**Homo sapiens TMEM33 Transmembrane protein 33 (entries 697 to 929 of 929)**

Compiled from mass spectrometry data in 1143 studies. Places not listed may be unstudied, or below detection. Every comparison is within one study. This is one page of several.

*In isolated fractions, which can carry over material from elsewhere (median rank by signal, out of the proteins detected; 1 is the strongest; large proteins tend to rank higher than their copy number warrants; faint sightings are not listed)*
• HEK293T cells, REEP5-positive ER membrane vesicles; no. 130 of 3700 (1 study)
• SH-SY5Y cells, plasma membrane; no. 190 of 4600 (1 study)
• THP-1 macrophages, lipid droplets; no. 120 of 1600 (1 study)
• NLF cells, plasma membrane; no. 210 of 4300 (1 study)
• IMR-5 cells, plasma membrane; no. 240 of 4500 (1 study)
• SK-N-AS cells, plasma membrane; no. 240 of 4400 (1 study)
• MIA PaCa-2 cells, cell surface; no. 140 of 1300 (1 study)
• myeloma plasma cells, cell surface; no. 170 of 2000 (1 study)
• A549 cells, early endosomes (Homo sapiens with Influenza A virus); no. 340 of 7400 (1 study)
• RT4 cells, amyloid fraction; no. 140 of 1300 (1 study)
• A549 cells, late endosomes (Homo sapiens with Influenza A virus); no. 360 of 7200 (1 study)
• lung, extracellular vesicles; no. 190 of 1800 (1 study)
• HEK293 cells, polysome fractions 9-10; no. 250 of 2900 (1 study)
• NGP cells, plasma membrane; no. 360 of 5500 (1 study)
• HEK293T cells, mitochondria; no. 260 of 2800 (2 studies, 150 to 370)
• HEK293T cells, SEC61b-positive ER membrane vesicles; no. 200 of 1700 (1 study)
• MRC-5 cells, membranes; no. 280 of 2800 (1 study)
• PANC-1 cells, cell surface; no. 200 of 1400 (1 study)
• pancreatic stellate cells, cell surface; no. 230 of 1800 (1 study)
• umbilical vein endothelial cells, mitochondria (Homo sapiens with Acinetobacter baumannii); no. 280 of 2600 (1 study)
• rhabdomyosarcoma cells, membranes; no. 370 of 4500 (1 study)
• induced pluripotent stem cells, mitochondria-enriched membranes; no. 320 of 3300 (1 study)
• myeloma cell lines, cell surface; no. 160 of 850 (1 study)
• SUM159PT cells, lipid droplets; no. 140 of 620 (1 study)
• umbilical vein endothelial cells, mitochondria; no. 320 of 2900 (1 study)
• PC-3 cells, extracellular vesicles; no. 370 of 3600 (1 study)
• NBL-S cells, plasma membrane; no. 430 of 4800 (1 study)
• myoblasts, membranes; no. 340 of 3000 (1 study)
• T128 cells, cell surface; no. 330 of 2800 (1 study)
• Huh7 cells, polysomes; no. 230 of 1100 (1 study)
• NB-EBC1 cells, plasma membrane; no. 490 of 5000 (1 study)
• 16HBE14o- cells, microvesicles; no. 440 of 3800 (1 study)
• SH-SY5Y cells, extracellular neuromelanin-like granules; no. 320 of 1900 (1 study)
• DOK cells, migrasomes; no. 350 of 2300 (1 study)
• RPMI 8226 cells, cell surface; no. 400 of 2900 (2 studies, 360 to 440)
• U2OS cells, mitochondria-enriched membranes; no. 480 of 3900 (1 study)
• AMO-1 cells, cell surface; no. 400 of 2600 (1 study)
• U2OS cells, microtubule-enriched residue; no. 420 of 2800 (1 study)
• T24 cells, extracellular matrix; no. 240 of 880 (1 study)
• ARH-77 cells, cell surface; no. 400 of 2500 (1 study)
• HEK293T cells, lysosomes; no. 420 of 2700 (1 study)
• HEK293F cells, microsomes; no. 480 of 3500 (1 study)
• Caco-2 cells, membranes; no. 420 of 2600 (1 study)
• fetal cortex cerebroids, insoluble extracellular matrix fraction; no. 410 of 2500 (1 study)
• K562 cells, mitochondria insoluble fraction; no. 430 of 2700 (1 study)
• IMR-90 cells, soluble fraction; no. 700 of 7100 (1 study)
• SH-SY5Y cells, cell surface; no. 400 of 2300 (1 study)
• PNT2 cells, membranes; no. 470 of 3000 (1 study)
• adipocytes, mitochondria; no. 390 of 2000 (1 study)
• glioblastoma cells, mitochondria-associated membranes; no. 760 of 7500 (1 study)
• HAP1 cells, mitochondria; no. 480 of 2700 (1 study)
• HEK293 cells, mitochondria; no. 760 of 6900 (3 studies, 190 to 910)
• K562 cells, mitochondria soluble fraction; no. 430 of 2200 (1 study)
• lung, soluble fraction; no. 440 of 2300 (1 study)
• EBV B lymphoblastoid cells, cell surface; no. 480 of 2700 (1 study)
• HEK293F cells, cytoplasm; no. 710 of 5700 (1 study)
• dermal fibroblasts, extracellular matrix; no. 350 of 1400 (1 study)
• RS4;11 cells, cell surface; no. 490 of 2600 (1 study)
• P493-6 cells, membranes; no. 500 of 2700 (1 study)
• LNCaP cells, extracellular vesicles; no. 610 of 3800 (1 study)
• foreskin fibroblasts, cytoplasm; no. 770 of 5900 (1 study)
• neuroblastoma xenograft, plasma membrane; no. 670 of 4300 (1 study)
• ARPE-19 cells, late endosomes; no. 520 of 2400 (1 study)
• HL-60 cells, nucleus; no. 480 of 1900 (1 study)
• lung, insoluble fraction; no. 410 of 1400 (1 study)
• U2OS cells, nucleus; no. 630 of 3100 (1 study)
• iPSC-derived cardiac fibroblast matrix, decellularized extracellular matrix; no. 880 of 5700 (1 study)
• HEK293 cells, soluble fraction; no. 770 of 4300 (1 study)
• HD-MB03 cells, nucleus; no. 560 of 2200 (1 study)
• retinal pigment epithelium, mitochondria-enriched fraction; no. 780 of 4100 (1 study)
• BEAS-2B cells, cytoplasm; no. 750 of 3800 (1 study)
• fibroblasts, mitochondria-enriched membranes; no. 680 of 3100 (1 study)
• kidney tubulointerstitium, cellular fraction; no. 550 of 2000 (1 study)
• NCI-H358 tumoroids, extracellular matrix extract; no. 630 of 2500 (1 study)
• L363 cells, cell surface; no. 690 of 3000 (1 study)
• BV-173 cells, cell surface; no. 640 of 2500 (1 study)
• H1299 cells, nuclear inclusions; no. 750 of 3300 (1 study)
• HEK293 cells, nucleoplasm; no. 830 of 4000 (1 study)
• kidney organoids, cellular fraction; no. 860 of 4100 (1 study)
• U2OS cells, mitochondria; no. 620 of 2100 (1 study)
• REH cells, cell surface; no. 650 of 2300 (1 study)
• BEL-1 cells, cell surface; no. 660 of 2300 (1 study)
• SUP-B15 cells, cell surface; no. 670 of 2300 (1 study)
• BEAS-2B cells, nucleus; no. 830 of 3600 (1 study)
• virions (Zaire ebolavirus with Homo sapiens); no. 800 of 3300 (1 study)
• NCI-H358 cells in decellularized lung scaffold, extracellular matrix extract (Homo sapiens with Rattus norvegicus); no. 760 of 3000 (1 study)
• ARPE-19 cells, early endosomes; no. 740 of 2600 (1 study)
• liver, microsomes; no. 910 of 3800 (1 study)
• HCT116 cells, membranes; no. 910 of 3800 (1 study)
• angular gyrus, Sarkosyl-soluble fraction; no. 940 of 4000 (1 study)
• NCCIT cells, membranes; no. 890 of 3400 (1 study)
• 16HBE14o- cells, microvesicles (Homo sapiens with Mycobacteroides abscessus); no. 1000 of 4500 (1 study)
• engineered vascular tissue, ECM-enriched extract (guanidine); no. 1400 of 7800 (1 study)
• HEK293T cells, microsomes; no. 1300 of 6400 (1 study)
• LAPC-4 cells, extracellular vesicles; no. 1300 of 5600 (1 study)
• BLaER1 cells, chromatin; no. 1200 of 4800 (1 study)
• cerebral cortex, microvessels; no. 1400 of 6100 (1 study)
• K562 cells, NP-40-soluble fraction; no. 1400 of 5400 (1 study)
• foreskin fibroblasts, nucleus; no. 1300 of 4500 (1 study)
• angular gyrus, sarkosyl-insoluble fraction; no. 1700 of 7500 (1 study)
• engineered vascular tissue, soluble extract; no. 1800 of 8100 (1 study)

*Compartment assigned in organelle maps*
• endoplasmic reticulum; Flp-In 293 cells, MRC-5 cells, fibroblasts, HFFF2 cells, U2OS cells, HEK293 cells, THP-1 cells, iNeurons, CFBE41o- cells, A549 cells

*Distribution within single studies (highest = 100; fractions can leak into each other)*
• hCMEC/D3 cells crude membranes 100, HBMEC/ciB cells crude membranes 47, hCMEC/D3 cells plasma membrane 44, HBMEC/ciB cells plasma membrane 35
• HCC38 cells 100, SUM149PT cells 85, BT-20 cells 82, CAL-51 cells 71, down to HCC1419 cells 44
• hepatocytes 100, hepatic stellate cells 50, Kupffer cells 29, liver sinusoidal endothelial cells 29
• EBV B lymphoblastoid cells cell surface 100, RS4;11 cells cell surface 94, REH cells cell surface 63, SUP-B15 cells cell surface 58, down to SEM cells cell surface 36
• HL-60 cells 100, NB4 cells 69, U-937 cells 67, MM6 cells 64, down to MOLM-13 cells 15
• SK-MEL-1 cells 100, SK-MEL-3 cells 92, G-361 cells 71, SH-4 cells 61, down to A375 cells 49
• SU.86.86 cells 100, TT cells 69, KYSE-270 cells 56, COR-L24 cells 25
• Caco-2 cells membranes 100, PNT2 cells membranes 76, SK-BR-3 cells membranes 22
• fractions of trophectoderm stem cells: nanovesicles 100, whole 55, extracellular vesicles 25
• Hep3B cells 100, SNU-182 cells 53, HLF cells 52, HuH-1 cells 52, down to Huh7 cells 23
• SK-MEL-2 cells 100, SK-MEL-147 cells 88, Jurkat cells 72, BLM cells 66, down to MCF7 cells 40
• Panc 10.05 cells 100, AsPC-1 cells 28, HPAC cells 21, SW1990 cells 16, down to MIA PaCa-2 cells 10
• Hep3B cells 100, SNU-182 cells 52, HuH-1 cells 52, HLF cells 52, down to Huh7 cells 23
• ES-2 cells 100, NIH:OVCAR-3 cells 59, SK-OV-3 cells 42, CaOV3 cells 39, down to KURAMOCHI cells 16
• NOMO-1 cells 100, K562 cells 57, MOLM-16 cells 43
• MCF10A cells 100, MDA-MB-231 cells 75, BT-549 cells 45
• fractions of HEK293T cells: REEP5-positive ER membrane vesicles 100, microsomes 6, whole 2
• fractions of HEK293T cells: SEC61b-positive ER membrane vesicles 100, microsomes 12, whole 4
• fractions of MDA-MB-231 cells: motile vesicles 100, blebbisomes 58, large extracellular vesicles 58, small extracellular vesicles 5

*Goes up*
• human 22Rv1 prostate cancer cells | PeS-9 (4 µM, 48 h) vs DMSO vehicle | quantified only in PeS-9 48 h (n=3)
• human A549 cells | PR8 virus with NS1 F103/M106 infection vs mock | quantified only in FM G184 (n=6)
• human A673 Ewing sarcoma cells | 3D culture vs 2D adherent culture, control shGFP cells | 1.4× (n=3)
• adrenal gland tissue from children | adrenocortical tumour vs normal adrenal tissue | 1.6× (n=32)
• human ASC/TERT1 adipose-derived mesenchymal stem cells carrying an empty vector | osteogenic induction for 14 days vs growth medium (day 0), mock control cells | 3× (n=3)
• primary B cells isolated from human peripheral blood and cultured | EBV infection (2 days) vs uninfected | 1.3× (n=3)
• primary B cells isolated from human peripheral blood and cultured | EBV infection (4 days) vs uninfected | 1.4× (n=3)
• human bone marrow-derived mesenchymal stromal cells expanded in culture | adipogenic differentiation (14 days) vs undifferentiated | 1.7× (n=5)
• surgically resected breast tissue from patients with triple-negative breast cancer | triple-negative breast tumor vs matched adjacent non-tumor tissue | 1.6× (n=9)
• human Caco-2 cells | TNFa-mix vs untreated | 1.6× (n=6)
• cultured human cells | covalent PIN1 inhibitor CL41 vs DMSO | 1.3× (n=2)
• cultured human cells | FBL knockdown vs scrambled control, 96 h | 1.5× (n=3)
• adipocytes differentiated in culture from stromal vascular fraction cells of human subcutaneous adipose tissue | rosiglitazone vs solvent control | 1.5× (n=7)
• pan-cytokeratin-positive keratinocytes laser-microdissected from FFPE skin biopsies of people | toxic epidermal necrolysis vs healthy skin | 1.6× (n=5)
• human HEK293T cells | MG132 vs DMSO in complete medium | 2× (n=4)
• human HEK293T cells | MG132 vs DMSO in cysteine-free medium | 2.7× (n=4)
• human HFF-1 foreskin fibroblasts | HCMV infection (48 h) vs mock, in wild-type cells | 1.6× (n=4)
• human HFF-1 foreskin fibroblasts | HCMV infection (72 h) vs mock, in wild-type cells | 1.8× (n=4)
• human HFF-1 foreskin fibroblasts | HCMV infection (48 h) vs mock, in ZAP knockout cells | 1.6× (n=4)
• human HFF-1 foreskin fibroblasts | HCMV infection (72 h) vs mock, in ZAP knockout cells | 2× (n=4)
• human HMC3 microglial cells | Torin2 (24 h) vs DMSO | 1.9× (n=3)
• human HT-29 colorectal adenocarcinoma cells | 50 µM mitragynine (24 h) vs DMSO vehicle | 2.1× (n=5)
• proliferative early-passage human IMR90 lung fibroblasts | Inflachromene (5 days) vs untreated | 1.5× (n=3)
• proliferative early-passage human IMR90 lung fibroblasts | hydrogen peroxide (2 h, lysed 24 h later) vs untreated | 1.5× (n=3)
• H9 human embryonic stem cells differentiating into induced neurons by NGN2 induction | day 1 vs day 0 of neuronal differentiation | 1.6× (n=2)
• day-12 induced neurons derived from human H9 embryonic stem cells | ATG12 knockout vs wild type | 1.4× (n=3)
• human Ff-I01 iPSCs differentiated into hepatocyte-like cells in 2D culture | day 4 of differentiation vs day 0 iPSCs | 2.5× (n=2)
• human Ff-I01 iPSCs differentiated into hepatocyte-like cells in 2D culture | day 7 of differentiation vs day 0 iPSCs | 3× (n=3)
• human Ff-I01 iPSCs differentiated into hepatocyte-like cells in 2D culture | day 9 of differentiation vs day 0 iPSCs | 2.3× (n=3)
• human Ff-I01 iPSCs differentiated into hepatocyte-like cells in 2D culture | day 11 of differentiation vs day 0 iPSCs | 1.8× (n=3); this study has 3 more such comparisons
• human K029A melanoma cells | chronic BRAF-inhibitor resistant vs parental, both DMSO-treated | 1.4× (n=3)
• human K562 chronic myeloid leukemia cells and their imatinib-resistant derivative ImR | imatinib-resistant ImR vs parental K562, both drug-free | 1.7× (n=4)
• human LM3 hepatocellular carcinoma cells | MALAT1 knockdown vs negative control | 1.5× (n=3)
• human LNCaP prostate cancer cells vs human RWPE-1 benign prostate epithelial cells | LNCaP prostate cancer cells vs benign RWPE-1 cells, both in MEM | 1.7× (n=3)
• human LNCaP cells | compound T (48 h) vs DMSO | 1.5× (n=3)
• monocyte-derived myeloid cells from healthy human blood donors vs monocytes from healthy human blood donors | M1 macrophages vs monocytes | 3.3× (n=3)
• monocyte-derived myeloid cells from healthy human blood donors vs monocytes from healthy human blood donors | M2 macrophages vs monocytes | 2.6× (n=3)
• monocyte-derived myeloid cells from healthy human blood donors | CAF-induced MDSC vs immature dendritic cells | 1.6× (n=3)
• immortalized human skeletal muscle cells (7304.1 line) in differentiation medium vs immortalized human skeletal muscle cells (7304.1 line) in proliferation medium | differentiation medium vs proliferation medium | 1.7× (n=3)
• human OMM2.5 uveal melanoma cells expressing Cas9 with a doxycycline-inducible CDS2 sgRNA | doxycycline-induced CDS2 knockout vs DMSO vehicle | 1.4× (n=3)
• human pancreatic ductal adenocarcinoma cells | JWJ-01-306 (5 days) vs DMSO | 1.7× (n=3)
• human PC-3 prostate cancer cells | long-term zinc treatment vs untreated | 1.6× (n=3)
• laser-microdissected cells from formalin-fixed prostate tissue of a patient with signet ring cell carcinoma | signet ring carcinoma cells vs non-cancerous epithelial cells | 1.6× (n=3)
• human RPE1 cells arrested in G1 with palbociclib | palbociclib alone (enlarged) vs palbociclib plus Torin1 for 6 days | 1.4× (n=3)
• in vitro differentiated human SGBS adipocytes | 10 µM TCBPS vs DMSO (8 days) | 1.5× (n=4)
• human SH-SY5Y neuroblastoma cells | retinoic acid in 10% FBS for 6 days vs undifferentiated | 2.2× (n=3)
• human SH-SY5Y neuroblastoma cells | retinoic acid then retinoic acid plus TPA in 10% FBS for 6 days vs undifferentiated | 1.8× (n=3)
• in vitro stimulated primary human T cells | chronic vs acute stimulation at day 6 | 2.3× (n=3)
• human THP-1 monocytic cells | 40 nM bis-HTE-dd-cGAMP for 18 h vs untreated | 1.5× (n=4)
• PMA-differentiated human THP-1 macrophages vs human THP-1 cells | PMA-differentiated M0 macrophages vs undifferentiated THP-1 monocytes | 2.6× (n=3)
• human UM-Chor1 chordoma cells expressing Cas9 | TBXT-inhibiting DARPin D4 vs control DARPin E3_5, both with non-targeting sgRNA | 1.9× (n=3)
• human UM-Chor1 chordoma cells expressing Cas9 | TBXT-inhibiting DARPin D4 vs control DARPin E3_5, both with IGFBP3 knockout | 1.6× (n=3)
• human VCaP prostate cancer cells after 2 days in hormone-deprived medium | 1 nM R1881 for 28 h vs DMSO | 1.6× (n=3)

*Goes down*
• human 22Rv1 prostate cancer cells expressing CRISPRi | PTGES3 CRISPRi knockdown vs control sgRNA | 2× (n=3)
• human A673 Ewing sarcoma cells with doxycycline-inducible EWSR1-FLI1 shRNA | doxycycline-induced EWSR1-FLI1 knockdown vs untreated | 1.5× (n=3)
• chromatin fraction of human BLaER1 cells | 24 h after induction vs uninduced, both DMSO vehicle | 1.7× (n=3)
• brain organoids derived from human induced pluripotent stem cells | prototypic OROV BeAn infection vs mock | 2.9× (n=3)
• brain organoids derived from human induced pluripotent stem cells | novel reassortant OROV infection vs mock | 2.7× (n=3)
• human BT-549 breast cancer cells vs human MCF-10A breast epithelial cells | BT-549 triple-negative breast cancer cells vs non-tumorigenic MCF-10A cells | 2.2× (n=9)
• chronically stimulated human primary CD8+ T cells expanded in culture | TWS119 (7 µmol/L) vs DMSO | 1.8× (n=3)
• human cerebral organoids derived from stem cells | day 43 vs day 0 of differentiation | 1.4× (n=4)
• human cerebral organoids derived from stem cells | day 70 vs day 0 of differentiation | 1.4× (n=4)
• human cerebral organoids derived from stem cells | day 120 vs day 0 of differentiation | 1.5× (n=4)
• human CHLA-10 Ewing sarcoma cells with doxycycline-inducible EWSR1-FLI1 shRNA | doxycycline-induced EWSR1-FLI1 knockdown vs untreated | 1.6× (n=3)
• cultured human cells (FamC set) | Torin vs DMSO | 1.6× (n=4)
• cultured human cells (FamB set) | Torin vs DMSO | 1.4× (n=4)
• human Daoy medulloblastoma cells | LIN28B siRNA vs non-targeting control siRNA | 1.7× (n=3)
• embryoid bodies differentiated from human HS980 embryonic stem cells vs human HS980 embryonic stem cells | embryoid body differentiation vs undifferentiated stem cells | 1.4× (n=3)
• FACS-sorted erythroid cells from in vitro differentiation of human CD34+ hematopoietic stem and progenitor cells | orthochromatic stage vs polychromatophilic stage | 1.7× (n=4)
• human EW-22 Ewing sarcoma cells with doxycycline-inducible EWSR1-FLI1 shRNA | doxycycline-induced EWSR1-FLI1 knockdown vs untreated | 1.6× (n=3)
• human EW-3 Ewing sarcoma cells with doxycycline-inducible EWSR1-ERG shRNA | doxycycline-induced EWSR1-ERG knockdown vs untreated | 1.9× (n=3)
• human HCC827 lung adenocarcinoma cells | gefitinib-resistant HCC827/GR vs parental HCC827 | 3.2× (n=3)
• human induced pluripotent stem cells undergoing hepatogenic differentiation | day 12 of hepatogenic differentiation vs day 0 undifferentiated | 1.9× (n=4)
• human HL-60 acute myeloid leukemia cells | venetoclax-azacitidine resistant subline vs parental | 1.6× (n=4)
• human HT-1080 fibrosarcoma cells | miR-940 overexpression vs control pre-miR transfection | 1.5× (n=4)
• human imBMEP-A immortalized bone marrow erythroid progenitor cells | day 7 vs day 0 of differentiation | 3.2× (n=8)
• human iPSC-derived NGN2-induced glial-free excitatory neurons (igNeurons) differentiated from iPSCs | day 40 neurons vs undifferentiated iPSCs | 3× (n=3)
• human KOLF2.1J iPSCs differentiated into neurons in culture | day 3 of neuronal differentiation vs undifferentiated iPSCs | 1.7× (n=5)
• human KOLF2.1J iPSCs differentiated into neurons in culture | day 10 of neuronal differentiation vs undifferentiated iPSCs | 2.7× (n=5)
• human KOLF2.1J iPSCs differentiated into neurons in culture | day 28 of neuronal differentiation vs undifferentiated iPSCs | 1.7× (n=5)
• human LUHMES cells differentiated towards neurons in culture | day 15 of differentiation vs day 0, wild type | 1.7× (n=3)
• human MDA-MB-231 breast cancer cells | NEDD4 siRNA knockdown vs control siRNA | 1.8× (n=3)
• primary human monocyte-derived macrophages differentiated in vitro from blood CD14+ monocytes | M2c (M-CSF, then IL-10) vs M1 (GM-CSF, then LPS and IFN-γ) | 2.3× (n=4)
• 3D neural stem cell spheroids derived from human SBAD2 iPSCs by neural induction vs human SBAD2 induced pluripotent stem cells | day 21 neural stem cells vs day 0 iPSCs | 1.9× (n=5)
• human PC3 prostate cancer cells vs human RWPE-1 benign prostate epithelial cells | PC3 prostate cancer cells vs benign RWPE-1 cells, both in MEM | 1.6× (n=3)
• human POE Ewing sarcoma cells with doxycycline-inducible EWSR1-FLI1 shRNA | doxycycline-induced EWSR1-FLI1 knockdown vs untreated | 2× (n=3)
• sonicate fluid from arthroplasty components removed at revision surgery from people | periprosthetic joint infection vs non-infectious arthroplasty failure | 1.6× (n=24)
• human SUM159 breast cancer cells | MZ1-resistant vs parental | 1.8× (n=4)
• human WERI-RB1 retinoblastoma cells | etoposide-resistant WERI-ETOR vs parental WERI-RB1 | 2× (n=5)

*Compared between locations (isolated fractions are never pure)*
• extracellular vesicles isolated by density gradient from postmortem brain tissue of individuals with Alzheimer's disease | density fraction 4 (endo-lysosomal-enriched EVs) vs fraction 1 (plasma membrane-enriched EVs) | 2.9× higher (n=8)
• extracellular vesicles isolated by density gradient from postmortem brain tissue of individuals with Alzheimer's disease | density fraction 7 (mitochondria-enriched EVs) vs fraction 4 (endo-lysosomal-enriched EVs) | 2.1× higher (n=8)
• extracellular vesicles isolated by density gradient from postmortem brain tissue of individuals with Alzheimer's disease | density fraction 8 vs fraction 1 | 6.6× higher (n=5)
• Homo sapiens CD4+ T cells | membrane/organelle fraction vs cytosol, resting cells | 4.4× higher (n=3)
• cortical brain tissue of healthy adult humans | isolated cerebral vessels vs bulk cortical tissue | 2.8× higher (n=4)
• Homo sapiens cultured cells | nucleus vs cytoplasm in mock-infected cells | 4.8× lower (n=4)
• Homo sapiens foreskin fibroblasts | nuclear vs cytoplasmic fraction, mock-infected | 1.6× lower (n=3)
• Homo sapiens hCMEC/D3 cells | plasma membrane vs crude membrane in hCMEC/D3 cells | 1.8× lower (n=3)
• Homo sapiens | HCT116 vs HCT15 cells, both with BSA vehicle | 1.5× lower (n=6)
• Homo sapiens HEK293F cells | nuclear fraction vs cytoplasmic fraction | 2.7× lower (n=4)
• human HEK293T cells expressing cleavable epitope-tagged REEP5 | microsomes vs cell lysate | 2.6× higher (n=3)
• human HEK293T cells expressing cleavable epitope-tagged SEC61b | microsomes vs cell lysate | 2.6× higher (n=3)
• Homo sapiens | hepatic stellate cells vs hepatocytes | 1.9× lower (n=3)
• Homo sapiens | KURAMOCHI vs OVSAHO cells | 2.2× lower (n=6)
• Homo sapiens | KURAMOCHI vs NIHOVCAR3 cells | 3.5× lower (n=6)
• Homo sapiens | KURAMOCHI vs CAOV3 cells | 2.4× lower (n=6)
• Homo sapiens | liver sinusoidal endothelial cells vs hepatocytes | 3.5× lower (n=3)
• extracellular vesicles from human MDA-MB-231 breast cancer cells | MoVes vs small EVs | 21× higher (n=3)
• human neural stem cells | nucleus vs cytosol | 1.5× higher (n=4)
• Homo sapiens | hSYN1::dTomato+ neurons vs SOX2::EGFP+ progenitors at day 40 | 1.5× lower (n=3)
• Homo sapiens | stroma vs tumor epithelium | 1.9× lower (n=15)
• human SW620 colorectal cancer cells | large extracellular vesicles vs cell lysate | 5.8× lower (n=3)
• human SW620 colorectal cancer cells | small membrane-bound remnants vs cell lysate | 2.4× lower (n=3)